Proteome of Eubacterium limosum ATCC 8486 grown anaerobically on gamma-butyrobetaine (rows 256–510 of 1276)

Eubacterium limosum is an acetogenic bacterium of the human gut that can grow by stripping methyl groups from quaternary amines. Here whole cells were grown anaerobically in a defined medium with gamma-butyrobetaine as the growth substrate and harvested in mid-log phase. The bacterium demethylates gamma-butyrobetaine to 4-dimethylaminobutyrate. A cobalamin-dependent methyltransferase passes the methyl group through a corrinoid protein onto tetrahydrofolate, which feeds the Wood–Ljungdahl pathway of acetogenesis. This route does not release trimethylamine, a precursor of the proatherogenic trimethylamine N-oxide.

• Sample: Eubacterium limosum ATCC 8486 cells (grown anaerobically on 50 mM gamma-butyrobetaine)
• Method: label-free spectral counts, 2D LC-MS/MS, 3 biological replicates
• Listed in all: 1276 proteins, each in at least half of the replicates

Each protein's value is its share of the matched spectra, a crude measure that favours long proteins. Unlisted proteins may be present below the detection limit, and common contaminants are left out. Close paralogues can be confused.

• Chaperone protein HtpG (htpG)	0.086%
• Triosephosphate isomerase (tpiA)	0.086%
• YicC family protein (PTZ04_05785)	0.086%
• Flavin reductase (PTZ04_12360)	0.085%
• C-GCAxxG-C-C family protein (PTZ04_20350)	0.084%
• Phosphomannomutase/phosphoglucomutase (B2M23_00885)	0.084%
• Ethanolamine utilization protein EutM (pduA)	0.083%
• Cytosol non-specific dipeptidase (B2M23_13870)	0.083%
• Acetylornithine aminotransferase (argD)	0.083%
• Uncharacterized protein (B2M23_15380)	0.082%
• Ig-like domain-containing protein (PTZ04_20525)	0.082%
• peptidylprolyl isomerase (B2M23_07485)	0.082%
• Endolytic murein transglycosylase (mltG)	0.082%
• Small ribosomal subunit protein uS7 (rpsG)	0.082%
• Ion-translocating oxidoreductase complex subunit B (rnfB)	0.081%
• Cell division protein SepF (sepF)	0.08%
• FprA family A-type flavoprotein (B2M23_14785)	0.08%
• 4-hydroxy-tetrahydrodipicolinate reductase (dapB)	0.08%
• PTS glucitol/sorbitol transporter subunit IIA (B2M23_04060)	0.079%
• Diol dehydratase reactivase subunit alpha (B2M23_06150)	0.079%
• Large ribosomal subunit protein uL1 (rplA)	0.079%
• Ribosome-recycling factor (frr)	0.079%
• Small ribosomal subunit protein uS2 (rpsB)	0.079%
• Uncharacterized protein (B2M23_09160)	0.079%
• AAA family ATPase (B2M23_08370)	0.079%
• FprA family A-type flavoprotein (B2M23_13885)	0.079%
• Glutamate--tRNA ligase (gltX)	0.078%
• Uncharacterized protein (B2M23_13860)	0.078%
• Threonine synthase (B2M23_13930)	0.078%
• 3-isopropylmalate dehydratase large subunit (leuC)	0.077%
• Aspartate--tRNA ligase (aspS)	0.077%
• dTDP-4-dehydrorhamnose 3,5-epimerase (B2M23_07225)	0.077%
• Ribose-5-phosphate isomerase (B2M23_01950)	0.077%
• Amidohydrolase (PTZ04_00440)	0.077%
• Large ribosomal subunit protein uL24 (rplX)	0.077%
• Precorrin-8X methylmutase (cbiC)	0.076%
• Homocysteine biosynthesis enzyme sulfur-incorporation domain-containing protein (B2M23_08225)	0.076%
• 2,3-bisphosphoglycerate-independent phosphoglycerate mutase (gpmI)	0.076%
• 2-isopropylmalate synthase (leuA)	0.076%
• Stage 0 sporulation protein A homolog (B2M23_15580)	0.076%
• Delta-aminolevulinic acid dehydratase (B2M23_11555)	0.076%
• Ppx/GppA phosphatase family protein (PTZ04_21125)	0.076%
• Fatty acid-binding protein DegV (B2M23_00725)	0.075%
• Large ribosomal subunit protein uL3 (rplC)	0.075%
• (4Fe-4S)-binding protein (B2M23_08025)	0.074%
• Adenylate kinase (adk)	0.074%
• Co-chaperonin GroES (groES)	0.074%
• tryptophan synthase (B2M23_09345)	0.074%
• Ribonuclease Y (rny)	0.074%
• Adenylosuccinate lyase (purB)	0.074%
• Uncharacterized protein (B2M23_07320)	0.074%
• Large ribosomal subunit protein uL4 (rplD)	0.074%
• 3-oxoacid CoA-transferase (B2M23_07595)	0.074%
• Sn-glycerol-1-phosphate dehydrogenase (PTZ04_19440)	0.073%
• Vitamin B12 dependent methionine synthase, activation domain (B2M23_10420)	0.073%
• Quercetin 2,3-dioxygenase (B2M23_18075)	0.072%
• PC4/YdbC family ssDNA-binding protein (B2M23_20040)	0.072%
• Glycerol-3-phosphate dehydrogenase (B2M23_14285)	0.072%
• ATP-binding protein (B2M23_11785)	0.072%
• N-acetyl-gamma-glutamyl-phosphate reductase (argC)	0.072%
• Major capsid protein (B2M23_00015)	0.071%
• Transcription elongation factor GreA (greA)	0.071%
• dTDP-4-dehydrorhamnose reductase (B2M23_07215)	0.071%
• 1-deoxy-D-xylulose 5-phosphate reductoisomerase (dxr)	0.071%
• UDP-glucose 4-epimerase (B2M23_17040)	0.071%
• HPr family phosphocarrier protein (B2M23_13050)	0.071%
• Formylmethanofuran dehydrogenase (B2M23_02630)	0.071%
• Uncharacterized protein (B2M23_08210)	0.071%
• Aminotransferase (B2M23_04070)	0.071%
• Cysteine--tRNA ligase (cysS)	0.071%
• Dihydroxy-acid dehydratase (ilvD)	0.071%
• SAM-dependent methyltransferase (B2M23_02640)	0.071%
• Penicillin-binding protein 1A (PTZ04_04580)	0.07%
• Exopolyphosphatase (B2M23_02025)	0.07%
• Amidophosphoribosyltransferase (B2M23_19160)	0.07%
• F420-0--gamma-glutamyl ligase (B2M23_04005)	0.07%
• Cyclase family protein (B2M23_14780)	0.069%
• Serine--tRNA ligase (serS)	0.069%
• Uncharacterized protein (B2M23_05600)	0.069%
• Branched-chain-amino-acid aminotransferase (B2M23_04105)	0.069%
• 2-oxoacid:acceptor oxidoreductase subunit alpha (PTZ04_11620)	0.069%
• Hydrolase (B2M23_05780)	0.069%
• Small ribosomal subunit protein bS6 (rpsF)	0.069%
• phosphoenolpyruvate--glycerone phosphotransferase (dhaL)	0.069%
• Aspartyl/glutamyl-tRNA(Asn/Gln) amidotransferase subunit B (gatB)	0.069%
• Small ribosomal subunit protein uS11 (rpsK)	0.069%
• Uncharacterized protein (B2M23_19745)	0.069%
• LytR family transcriptional regulator (B2M23_14055)	0.069%
• NADP-dependent glyceraldehyde-3-phosphate dehydrogenase (B2M23_14825)	0.069%
• Large ribosomal subunit protein uL5 (rplE)	0.069%
• Flavodoxin (B2M23_10150)	0.068%
• Copper-exporting P-type ATPase (B2M23_18890)	0.068%
• ABC transporter substrate-binding protein (B2M23_11460)	0.068%
• Methyltetrahydrofolate--corrinoid methyltransferase (B2M23_16860)	0.068%
• Glycogen synthase (glgA)	0.067%
• Ribonuclease J (rnj)	0.066%
• Argininosuccinate lyase (argH)	0.066%
• Electron transfer flavoprotein small subunit (B2M23_04580)	0.066%
• Dihydroorotase (B2M23_05795)	0.066%
• B12-binding domain-containing radical SAM protein (B2M23_05565)	0.066%
• Corrinoid adenosyltransferase (B2M23_06185)	0.066%
• Beta sliding clamp (B2M23_03190)	0.066%
• Phosphoenolpyruvate carboxykinase (ELLFYP34_00438)	0.066%
• SipW-dependent-type signal peptide-containing protein (B2M23_09165)	0.066%
• DegV family protein (B2M23_02140)	0.066%
• 3'-5' exoribonuclease YhaM (A0A6N2YE25)	0.065%
• Nicotinate-nucleotide--dimethylbenzimidazole phosphoribosyltransferase (cobT_1)	0.065%
• Glutamine--tRNA ligase (PTZ04_07340)	0.065%
• HPr family phosphocarrier protein (B2M23_14840)	0.065%
• NADP-reducing hydrogenase subunit HndA (hndA_2)	0.065%
• Methionine synthase (B2M23_08240)	0.065%
• BMC domain-containing protein (B2M23_06205)	0.064%
• Bacterial Pleckstrin homology domain-containing protein (B2M23_00195)	0.064%
• Lysine--tRNA ligase (lysS)	0.063%
• DUF1858 domain-containing protein (B2M23_14835)	0.063%
• Short-chain dehydrogenase (B2M23_04620)	0.063%
• Uncharacterized protein (B2M23_07360)	0.063%
• RNA-binding transcriptional accessory protein (B2M23_01315)	0.063%
• Dipeptidase (B2M23_18215)	0.063%
• GTP cyclohydrolase 1 type 2 homolog (PTZ04_03100)	0.063%
• OsmC family protein (B2M23_19670)	0.063%
• tRNA-specific 2-thiouridylase MnmA (mnmA)	0.063%
• Transcriptional regulator (B2M23_00330)	0.062%
• Hydroxyacid dehydrogenase (B2M23_02585)	0.062%
• non-specific serine/threonine protein kinase (B2M23_10050)	0.062%
• Methionine synthase (metH_5)	0.062%
• Ribose-phosphate pyrophosphokinase (prs)	0.061%
• Acetolactate synthase (B2M23_20170)	0.061%
• LexA repressor (lexA)	0.061%
• Putative host cell surface-exposed lipoprotein Ltp-like HTH region domain-containing protein (B2M23_00190)	0.061%
• HTH-type transcriptional regulator LutR (lutR_2)	0.061%
• S-ribosylhomocysteine lyase (B2M23_09800)	0.061%
• DUF111 family protein (B2M23_11050)	0.061%
• Arginine--tRNA ligase (argS)	0.061%
• Glycerol kinase (B2M23_13000)	0.061%
• Adenine phosphoribosyltransferase (apt)	0.061%
• Anaerobic sulfite reductase subunit AsrB (asrB)	0.061%
• Thioredoxin reductase (B2M23_00635)	0.06%
• UPF0342 protein B2M23_07760 (B2M23_07760)	0.06%
• Phosphoglucosamine mutase (glmM)	0.06%
• Glutamine amidotransferase type-2 domain-containing protein (B2M23_08895)	0.06%
• UDP-glucose 4-epimerase (B2M23_07310)	0.06%
• Peptidase (B2M23_19685)	0.06%
• Polysaccharide biosynthesis protein CapD-like domain-containing protein (B2M23_14030)	0.06%
• RNA polymerase sigma factor SigA (sigA)	0.059%
• Anthranilate phosphoribosyltransferase (trpD)	0.059%
• Flavodoxin family protein (B2M23_09710)	0.059%
• Hydroxylamine reductase (hcp)	0.059%
• Putative pyruvate, phosphate dikinase regulatory protein (A0A6N3G5Z9)	0.058%
• DNA polymerase I (polA)	0.058%
• GMP synthase [glutamine-hydrolyzing] (guaA)	0.058%
• Aspartyl-tRNA amidotransferase (B2M23_12265)	0.058%
• V-type ATP synthase subunit D (atpD)	0.058%
• Fuculose phosphate aldolase (B2M23_01225)	0.058%
• Arylesterase (B2M23_19330)	0.058%
• Enoyl reductase (ER) domain-containing protein (B2M23_15330)	0.058%
• Ornithine carbamoyltransferase (B2M23_00890)	0.058%
• NAD(P)H-dependent oxidoreductase subunit E (B2M23_19315)	0.058%
• LPXTG-motif cell wall anchor domain-containing protein (B2M23_09170)	0.058%
• DNA processing protein DprA (B2M23_17780)	0.058%
• Peptidase S8/S53 domain-containing protein (B2M23_05000)	0.058%
• Formate C-acetyltransferase/glycerol dehydratase family glycyl radical enzyme (B2M23_04510)	0.058%
• Large ribosomal subunit protein uL30 (rpmD)	0.057%
• Small ribosomal subunit protein uS10 (rpsJ)	0.057%
• UPF0210 protein PTZ04_06570 (PTZ04_06570)	0.057%
• HAD-IIA family hydrolase (PTZ04_19165)	0.057%
• Cysteine desulfurase IscS (iscS)	0.056%
• Homoserine dehydrogenase (B2M23_13935)	0.056%
• Large ribosomal subunit protein uL13 (rplM)	0.056%
• Large ribosomal subunit protein uL29 (rpmC)	0.056%
• Protein translocase subunit SecD (secD)	0.055%
• ATPase (B2M23_18750)	0.055%
• Ion-translocating oxidoreductase complex subunit G (rnfG)	0.055%
• Acetolactate synthase (B2M23_11520)	0.055%
• UDP-N-acetylenolpyruvoylglucosamine reductase (murB)	0.055%
• MFS transporter (B2M23_02250)	0.055%
• Putative septation protein SpoVG (spoVG)	0.054%
• Methyltransferase domain-containing protein (B2M23_06905)	0.053%
• Sulfite reductase subunit C (asrC)	0.053%
• Large ribosomal subunit protein uL6 (rplF)	0.053%
• Dihydroorotate dehydrogenase (pyrD)	0.053%
• Hydroxyacid dehydrogenase (B2M23_10585)	0.053%
• Lysophospholipase (PTZ04_13230)	0.053%
• RNA polymerase subunit sigma-70 (B2M23_11790)	0.053%
• Toll/interleukin-1 receptor domain-containing protein (B2M23_09290)	0.053%
• 3-isopropylmalate dehydrogenase (leuB)	0.053%
• Butanol dehydrogenase (B2M23_02350)	0.053%
• pyridoxal kinase (B2M23_18335)	0.053%
• Fructose-6-phosphate aldolase 1 (fsaA)	0.053%
• Phosphoglycolate phosphatase (B2M23_00965)	0.053%
• Small ribosomal subunit protein uS13 (rpsM)	0.053%
• Ribosome hibernation promoting factor (hpf)	0.053%
• Iron-sulfur cluster carrier protein (B2M23_16630)	0.053%
• Transcription termination/antitermination protein NusA (nusA)	0.053%
• Flavin-dependent thymidylate synthase (thyX)	0.052%
• Fe/B12 periplasmic-binding domain-containing protein (B2M23_20370)	0.052%
• TetR family transcriptional regulator (B2M23_12545)	0.052%
• Large ribosomal subunit protein uL22 (rplV)	0.052%
• TIGR00266 family protein (B2M23_05970)	0.052%
• Cold-shock protein (B2M23_10720)	0.052%
• Aryl-sulfate sulfotransferase (B2M23_02440)	0.051%
• Phenylacetate-coenzyme A ligase (B2M23_18575)	0.051%
• 33 kDa chaperonin (hslO)	0.051%
• Nucleoside triphosphate pyrophosphohydrolase (B2M23_20685)	0.051%
• Fructose-specific PTS transporter subunit EIIC (B2M23_13045)	0.051%
• Phosphoribosylamine--glycine ligase (purD)	0.051%
• Transcriptional regulator PhoU (ELLFYP34_02496)	0.051%
• NADH dehydrogenase (B2M23_06195)	0.051%
• HDIG domain-containing protein (B2M23_12530)	0.05%
• 4Fe-4S dicluster domain-containing protein (B2M23_19320)	0.05%
• Aminohydrolase SsnA (ssnA)	0.05%
• Ribosomal protein uS12 methylthiotransferase RimO (rimO)	0.05%
• Acetolactate synthase (B2M23_10110)	0.05%
• Dipeptide epimerase (B2M23_13700)	0.05%
• DUF948 domain-containing protein (B2M23_11740)	0.05%
• Albonoursin synthase (albA_1)	0.05%
• ATP-binding cassette domain-containing protein (PTZ04_14630)	0.05%
• Amino acid ABC transporter ATP-binding protein (PTZ04_02140)	0.05%
• Aspartate carbamoyltransferase regulatory subunit (B2M23_05790)	0.05%
• Pyridoxal 5'-phosphate synthase subunit PdxT (pdxT)	0.05%
• CoA-disulfide reductase (B2M23_09010)	0.05%
• PTS sugar transporter subunit IIB (PTZ04_19100)	0.05%
• Central glycolytic genes regulator (cggR)	0.05%
• Xaa-Pro aminopeptidase (B2M23_14130)	0.049%
• 1-(5-phosphoribosyl)-5-[(5-phosphoribosylamino)methylideneamino] imidazole-4-carboxamide isomerase (hisA)	0.049%
• UvrABC system protein A (uvrA)	0.049%
• TfoX/Sxy family DNA transformation protein (B2M23_09015)	0.048%
• Large ribosomal subunit protein uL18 (rplR)	0.048%
• Xylulose kinase (xylB)	0.048%
• Alanine/ornithine racemase family PLP-dependent enzyme (PTZ04_20045)	0.048%
• Molybdate ABC transporter substrate-binding protein (B2M23_18765)	0.048%
• YknX-like beta-barrel domain-containing protein (B2M23_15260)	0.048%
• short-chain-enoyl-CoA hydratase (B2M23_07590)	0.048%
• B12-binding domain-containing radical SAM protein (B2M23_05570)	0.048%
• Cyclic-di-AMP phosphodiesterase (B2M23_03060)	0.048%
• Hydrolase TatD (B2M23_03875)	0.048%
• Metal-dependent transcriptional regulator (PTZ04_00940)	0.047%
• 1,4-alpha-glucan branching enzyme GlgB (glgB)	0.047%
• Phosphate acetyltransferase (pta_1)	0.047%
• adenosylhomocysteine nucleosidase (B2M23_06015)	0.047%
• Nucleoid occlusion protein (B2M23_03140)	0.047%
• Peptidase family S58 (ELLFYP34_02656)	0.047%
• Helix-turn-helix transcriptional regulator (B2M23_18825)	0.047%
• ABC transporter, phosphonate, periplasmic substrate-binding protein (ELLFYP34_01435)	0.047%
• 2-hydroxyacid dehydrogenase (PTZ04_10520)	0.047%
• ATPase (B2M23_06235)	0.047%
• GTPase Era (era)	0.047%
• Cobalamin-binding protein (B2M23_02130)	0.047%
• DNA ligase (ligA)	0.046%
• ATPase (B2M23_10095)	0.046%
• DNA repair exonuclease (PTZ04_11285)	0.046%
• HAD family hydrolase (B2M23_04040)	0.045%
• Phosphoribosylformylglycinamidine cyclo-ligase (purM)	0.045%
• Fumarate hydratase (B2M23_15600)	0.045%
• CRISPR-associated endoribonuclease Cas6 (B2M23_03880)	0.045%